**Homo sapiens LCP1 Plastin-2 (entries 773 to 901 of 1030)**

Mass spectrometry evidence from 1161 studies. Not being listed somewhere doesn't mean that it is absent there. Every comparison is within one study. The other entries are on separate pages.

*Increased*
inflamed Crohn's disease vs non-IBD control — colon mucosa from surgical resections of humans — 2-fold (n=8)
colorectal adenocarcinoma vs matched benign colonic mucosa — colorectal adenocarcinoma tissue of colorectal cancer patients vs colonic mucosa of colorectal cancer patients — 2.2-fold (n=15)
Torin plus ATR inhibitor vs Torin alone — cultured human cells (FamC set) — 1.5-fold (n=4)
embryoid body differentiation vs undifferentiated stem cells — embryoid bodies differentiated from human H9 embryonic stem cells vs human H9 embryonic stem cells — 1.5-fold (n=3)
embryoid body differentiation vs undifferentiated stem cells — embryoid bodies differentiated from human HS980 embryonic stem cells vs human HS980 embryonic stem cells — 4.9-fold (n=3)
active eosinophilic esophagitis vs controls without active disease — esophageal biopsies from people — 2.6-fold (n=15)
Barrett's esophagus vs normal esophagus — esophageal biopsies from humans — 2.1-fold (n=5)
cerebral amyloid angiopathy vs non-demented controls (Braak 0-3) — frontal cortex tissue homogenates from human donors — 1.9-fold (n=5)
5 µM FRB44 vs untreated — patient-derived GNS166 glioma stem cells cultured as adherent neural stem cell cultures — 2.4-fold (n=4)
5 µM FRB56 vs untreated — patient-derived GNS166 glioma stem cells cultured as adherent neural stem cell cultures — 2-fold (n=4)
YRDC knockdown vs control knockdown, both in high threonine medium — human GSC456 glioblastoma stem cells — 1.4-fold (n=4)
BRG1 knockout after 8 months vs early time point — human HCT116 colorectal cancer cells — 2.4-fold (n=2)
auxin-induced UPF1 depletion (24 h) vs DMSO — human HCT116 cells with auxin-inducible degron-tagged UPF1 — 1.8-fold (n=4)
KRAS G12D vs wild-type KRAS expression — human HEK293 Flp-In T-REx cells with tetracycline-induced KRAS-APEX2 fusion — 4.2-fold (n=3)
KRAS G13D vs wild-type KRAS expression — human HEK293 Flp-In T-REx cells with tetracycline-induced KRAS-APEX2 fusion — 2.7-fold (n=3)
ATP5F1B knockout vs wild type — human HEK293 cells — 2-fold (n=3)
SDHA knockout vs control — human HEK293 cells — 1.5-fold (n=3)
day 12 of hepatogenic differentiation vs day 0 undifferentiated — human induced pluripotent stem cells undergoing hepatogenic differentiation — 18-fold (n=4)
day 12 of HC3X differentiation vs day 0 undifferentiated — human induced pluripotent stem cells undergoing hepatogenic differentiation — 9.1-fold (n=4)
day 20 of HC3X differentiation vs day 0 undifferentiated — human induced pluripotent stem cells undergoing hepatogenic differentiation — 5.5-fold (n=4)
two weeks vs one week in culture, untreated — 3D spheroids of primary human hepatocytes — 3-fold (n=3)
PRMT6 knockout vs wild type — human HepG2 cells — 2.1-fold (n=3)
ATRA (10 µM, 72 h) vs no ATRA, wild type — human HL-60 cells — 1.6-fold (n=2)
sodium butyrate (0.5 mM, 5 days) vs undifferentiated — human HL-60 clone 15 cells — 1.8-fold (n=4)
sodium butyrate plus IL-5 (5 days) vs undifferentiated — human HL-60 clone 15 cells — 1.9-fold (n=4)
PSTK knockout vs wild type — human HT-1080 cells — 2.2-fold (n=5)
PSTK knockout vs wild type, both treated with BSO — human HT-1080 cells — 2.3-fold (n=5)
10 µM DUBTAC A1 (48 h) vs DMSO — human Huh7 cells — 3.2-fold (n=3)
day 7 vs day 0 of differentiation — human imBMEP-A immortalized bone marrow erythroid progenitor cells — 3.7-fold (n=8)
hydrogen peroxide (2 h, lysed 24 h later) vs untreated — proliferative early-passage human IMR90 lung fibroblasts — 1.7-fold (n=3)
induced hepatocytes vs iPSCs, both control — induced hepatocytes differentiated from human iPSCs in culture vs human induced pluripotent stem cells — 3.6-fold (n=5)
iPSC 201B7 vs parental dermal fibroblasts — human induced pluripotent stem cells 201B7 vs human dermal fibroblasts HDF1388 in culture — quantified only in iPSC (n=3)
aneurysm tissue without thrombus vs control aorta — infrarenal abdominal aorta tissue from human adults — 6.9-fold (n=5)
lesional psoriasis skin vs healthy control skin — laser-microdissected inner epidermis (excluding stratum corneum) of human skin biopsies — 1.9-fold (n=8)
Crohn's disease vs healthy control — intestinal biopsies (ileum or colon) from newly diagnosed, treatment-naive patients and healthy controls — 1.8-fold (n=67)
day 17 of differentiation vs day 0 — human induced pluripotent stem cells differentiated into keratinocytes in culture — 29-fold (n=5)
passage 0 vs day 17 of differentiation — human induced pluripotent stem cells differentiated into keratinocytes in culture — 2-fold (n=5)
day 11 of differentiation vs day 0 iPSCs — human Ff-I01 iPSCs differentiated into hepatocyte-like cells in 2D culture — 3.7-fold (n=3)
day 13 of differentiation vs day 0 iPSCs — human Ff-I01 iPSCs differentiated into hepatocyte-like cells in 2D culture — 5.8-fold (n=3)
day 17 of differentiation vs day 0 iPSCs — human Ff-I01 iPSCs differentiated into hepatocyte-like cells in 2D culture — 14-fold (n=2)
day 21 of differentiation vs day 0 iPSCs — human Ff-I01 iPSCs differentiated into hepatocyte-like cells in 2D culture — 23-fold (n=3)
basal-out suspension culture vs Matrigel culture, both in differentiation medium for 6 days — human jejunal enteroids derived from adult stem cells — 2.2-fold (n=4)
apical-out suspension culture vs Matrigel culture, both in differentiation medium for 6 days — human jejunal enteroids derived from adult stem cells — 5.5-fold (n=4)
erdafitinib-resistant vs parental — human JMSU1 bladder cancer cells — 2.5-fold (n=3)
chromophobe renal cell carcinoma tumour vs adjacent healthy kidney tissue — adjacent non-tumour kidney tissue from patients with chromophobe renal cell carcinoma — 3.7-fold (n=10)
lymphocyte-rich hepatocellular carcinoma vs adjacent normal tissue — formalin-fixed paraffin-embedded liver tissue from patients with hepatocellular carcinoma — 2.4-fold (n=13)
severe alcohol-related hepatitis vs healthy liver — RIPA-soluble protein fraction of human liver tissue — 3-fold (n=11)
alcohol-related cirrhosis vs healthy liver — RIPA-soluble protein fraction of human liver tissue — 1.8-fold (n=11)
severe alcohol-related hepatitis vs alcohol-related cirrhosis — RIPA-soluble protein fraction of human liver tissue — 1.6-fold (n=12)
severe alcohol-related hepatitis vs healthy liver — RIPA-insoluble protein fraction of human liver tissue — 2.7-fold (n=11)
severe alcohol-related hepatitis vs alcohol-related cirrhosis — RIPA-insoluble protein fraction of human liver tissue — 1.9-fold (n=11)
autoimmune hepatitis vs metabolic dysfunction-associated steatotic liver disease — liver tissue of adults — 1.7-fold (n=15)
apalutamide-resistant vs parental — human LNCaP prostate cancer cells grown in 2D culture — 5.5-fold (n=3)
apalutamide-resistant vs parental — human LNCaP prostate cancer cells grown as 3D organoids in matrix — 6.7-fold (n=4)
LNCaP prostate cancer cells vs benign RWPE-1 cells, both in MEM — human LNCaP prostate cancer cells vs human RWPE-1 benign prostate epithelial cells — 3.8-fold (n=3)
10 nM R1881 vs ethanol vehicle — human LNCaP cells grown in charcoal-stripped serum medium — 2.8-fold (n=3)
transformed M1B26 cells vs MCF10A cells — FACS-sorted green-labelled human M1B26 cells (transformed MCF10A derivative) vs FACS-sorted red-labelled human MCF10A breast epithelial cells — 44-fold (n=5)
TGF-β1 (10 days) vs untreated — human MCF10A cells — 2.5-fold (n=2)
miR-200c knockout vs wild type, both treated with 5 µM doxorubicin for 6 h — human MCF7 breast cancer cells — 2.4-fold (n=3)
FGF2 (24 h) vs control — human MCF-7 breast cancer cells — 3.5-fold (n=3)
FGF4 (24 h) vs control — human MCF-7 breast cancer cells — 3.1-fold (n=3)
tamoxifen-resistant (TAMR) vs parental, both serum-starved and unstimulated — human MCF7 breast cancer cells — 3.1-fold (n=3)
tamoxifen-resistant (TAMR) cells with 4-hydroxytamoxifen vs parental cells in normal medium — human MCF7 breast cancer cells — 2.7-fold (n=3)
radioresistant vs parental (radiosensitive) — human MDA-MB-231 triple-negative breast cancer cells — 4.7-fold (n=3)
doxycycline-induced EWSR1-FLI1 knockdown vs untreated — human MHH-ES-1 Ewing sarcoma cells with doxycycline-inducible EWSR1-FLI1 shRNA — 1.6-fold (n=3)
E14 (1 µM, 18 h) vs DMSO — human MM.1S multiple myeloma cells — 2-fold (n=4)
acinar cell carcinoma vs normal — formalin-fixed paraffin-embedded pancreas tissue from people — 2.1-fold (n=9)
pancreatoblastoma vs normal — formalin-fixed paraffin-embedded pancreas tissue from people — 2.3-fold (n=9)
pancreatic ductal adenocarcinoma vs normal — formalin-fixed paraffin-embedded pancreas tissue from people — 5.5-fold (n=9)
day 59 duct-like organoids vs day 13 pancreatic progenitors — pancreatic cells differentiated in vitro from human embryonic stem cell line HUES8 — 5.3-fold (n=3)
500 nM brequinar (7 days) vs DMSO — human PaTu-8902 pancreatic cancer cells — 2.7-fold (n=3)
5 uM brequinar (7 days) vs DMSO — human PaTu-8902 pancreatic cancer cells — 4.2-fold (n=3)
long-term zinc treatment vs untreated — human PC-3 prostate cancer cells — 11-fold (n=3)
compound T (48 h) vs DMSO — human PC3 cells — 1.5-fold (n=3)
doxycycline-induced EWSR1-FLI1 knockdown vs untreated — human POE Ewing sarcoma cells with doxycycline-inducible EWSR1-FLI1 shRNA — 1.6-fold (n=3)
prostate cancer (all five grades pooled) vs benign prostatic hyperplasia — prostate tissue from men after radical prostatectomy — 2.1-fold (n=5)
castration-resistant VCaP-CR vs hormone-naive VCaP tumours — orthotopic tumours from human VCaP prostate cancer cells grown in the prostate of male nude mice — 2.6-fold (n=3)
JNJ-64619178 plus indisulam (96 h) vs DMSO — human PSN1 pancreatic cancer cells — 1.7-fold (n=8)
48 h after enzymatic dissociation vs undissociated monolayer — human induced pluripotent stem cell-derived retinal pigment epithelium monolayers — 1.5-fold (n=3)
FLCN knockout vs FLCN wild-type — human RPTEC/TERT1 renal proximal tubular epithelial cells — 20-fold (n=3)
10 µM TBBPA vs DMSO (8 days) — in vitro differentiated human SGBS adipocytes — 2.6-fold (n=4)
10 µM TCBPA vs DMSO (8 days) — in vitro differentiated human SGBS adipocytes — 2.2-fold (n=4)
differentiated vs undifferentiated, wild type — human SH-SY5Y neuroblastoma cells — quantified only in Diff WT (n=3)
differentiation for 10 days vs undifferentiated, wild type — human SH-SY5Y neuroblastoma cells — 1.8-fold (n=3)
lesional vs normally looking skin of psoriasis patients — skin biopsies of human volunteers and psoriasis patients — 1.7-fold (n=5)
skin incision vs contralateral non-incised skin — skin biopsies of human volunteers — 2.4-fold (n=21)
2 days after wounding vs 1 day after wounding — full-thickness skin biopsies from leg wounds of healthy older adults — 2.3-fold (n=14)
7 days after wounding vs 1 day after wounding — full-thickness skin biopsies from leg wounds of healthy older adults — 2.4-fold (n=14)
postoperative leakage vs no leakage, day 3 after surgery — postoperative abdominal drain fluid from patients after pancreatic surgery — 1.6-fold (n=14)
SW620 vs SW480 cells — human SW620 colorectal adenocarcinoma cells vs human SW480 colorectal adenocarcinoma cells — 3.1-fold (n=3)
GPX1 shRNA knockdown vs non-targeting control shRNA — human T-5H-FC#1 myxoid liposarcoma model cells transduced with lentiviral shRNA, grown as adherent monolayer cultures — 2.6-fold (n=3)
semantic dementia vs non-demented controls — laser-microdissected grey matter of temporal cortex from human post-mortem brain — 1.8-fold (n=22)
hypospermatogenesis vs obstructive azoospermia with normal spermatogenesis — formalin-fixed paraffin-embedded testis biopsies from men with azoospermia — 2.7-fold (n=9)
Sertoli cell only syndrome vs obstructive azoospermia with normal spermatogenesis — formalin-fixed paraffin-embedded testis biopsies from men with azoospermia — 3.5-fold (n=9)
TNF plus cycloheximide (24 h) vs before treatment — culture supernatant of human THP-1 cells — 2.1-fold (n=4)
prostratin vs untreated — human U1 promonocytic cells latently infected with HIV-1 — 1.3-fold (n=3)
10 µM ALGERNON (72 h) vs untreated — human U251 glioblastoma cells — 1.8-fold (n=3)
temozolomide for 10 days vs untreated — human U251 glioblastoma cells under continuous temozolomide treatment — 1.7-fold (n=5)
temozolomide for 13 days vs untreated — human U251 glioblastoma cells under continuous temozolomide treatment — 1.7-fold (n=5)
CPSF6 knockdown vs non-silencing control, both at 37 °C — human U-2 OS osteosarcoma cells — quantified only in CPSF6 KD 37 °C (n=4)
CPSF6 knockdown vs non-silencing control, both at 32 °C — human U-2 OS osteosarcoma cells — 6.5-fold (n=4)
32 °C vs 37 °C in non-silencing control cells — human U-2 OS osteosarcoma cells — quantified only in control 32 °C (n=4)
FLCN-deficient vs FLCN-reconstituted — human UOK257 renal carcinoma cells — 12-fold (n=2)
stage T1 grade 2-3 vs stage Ta grade 1 tumours — urothelial bladder cancer tissue from patients — 1.9-fold (n=6)
stage T2-T3 grade 3 vs stage Ta grade 1 tumours — urothelial bladder cancer tissue from patients — 2.1-fold (n=6)
CKD stage 5 vs CKD stage 1 — urine of adult people — 2.4-fold (n=9)
reconditioning with whole blood vs decellularized — tissue-engineered human veins — 2.5-fold (n=15)

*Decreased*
BRAF-inhibitor-resistant A375R vs parental A375, both DMSO-treated — BRAF-inhibitor-resistant human A375R melanoma cells selected with PLX4032 vs human A375 melanoma cells — 3.1-fold (n=4)
3D culture vs 2D adherent culture, control shGFP cells — human A673 Ewing sarcoma cells — 1.6-fold (n=3)
MIS-C fully recovered vs MIS-C acute stage — blood plasma of children — 2.3-fold (n=8)
1 month after liposomal amphotericin B treatment vs active disease before treatment — plasma-derived extracellular vesicles from patients with visceral leishmaniasis — 2.7-fold (n=3, technical repeats)
3 months after liposomal amphotericin B treatment vs active disease before treatment — plasma-derived extracellular vesicles from patients with visceral leishmaniasis — 2.5-fold (n=3, technical repeats)
4 months after COVID-19 vs acute phase — serum from human adults depleted of abundant proteins — 1.7-fold (n=16)
AML1-ETO-positive vs AML1-ETO-negative AML — CD34+ bone marrow cells from adults with acute myeloid leukemia — 5.4-fold (n=4)
cortical organoids (IDMA medium) vs undifferentiated iPSCs — 10-week cortical organoids differentiated from human induced pluripotent stem cells vs human induced pluripotent stem cells (UCLiOO017-A-1 line) — quantified only in iPSC (n=3)
STM METTL3 inhibitor vs DMSO — cultured human cells — 1.3-fold (n=4)
60 days of differentiation vs undifferentiated stem cells — human neocortex-derived neuroepithelial stem cell cultures — 1.6-fold (n=3)
120 days of differentiation vs undifferentiated stem cells — human neocortex-derived neuroepithelial stem cell cultures — 2.3-fold (n=2)
embryoid bodies vs iPSCs — embryoid bodies differentiated from human hi12 iPSCs vs human hi12 induced pluripotent stem cells — 9.1-fold (n=3)
doxycycline-induced EWSR1-FLI1 knockdown vs untreated — human EW-7 Ewing sarcoma cells with doxycycline-inducible EWSR1-FLI1 shRNA — 2-fold (n=3)
HSV-1 infection 36 h vs 0 h — human gingival fibroblasts cultured in vitro — 1.9-fold (n=3)
HSV-1 infection 48 h vs 0 h — human gingival fibroblasts cultured in vitro — 2-fold (n=3)
HSV-1 infection 72 h vs 0 h — human gingival fibroblasts cultured in vitro — 1.9-fold (n=3)
gefitinib-resistant HCC827/GR vs parental HCC827 — human HCC827 lung adenocarcinoma cells — 8.2-fold (n=3)
ATPAF1, ATPAF2 and FMC1 triple knockout vs wild type — mitoplasts from human HEK293 cells — 1.7-fold (n=2)
HNF4A DNA-binding domain deletion vs wild type, at day 9 — hepatic progenitor cells (day 9 of differentiation) derived from human embryonic stem cells — 34-fold (n=4)
HNF4A SUMO consensus motif mutant (K365R, D367A) vs wild type, at day 9 — hepatic progenitor cells (day 9 of differentiation) derived from human embryonic stem cells — 1.6-fold (n=4)
HNF4A DNA-binding domain deletion vs wild type, at day 16 — immature hepatocytes (day 16 of differentiation) derived from human embryonic stem cells — 13-fold (n=4)
serum-free substitute vs fetal bovine serum at seeding, 2 weeks culture — 3D spheroids of primary human hepatocytes — 4.1-fold (n=4)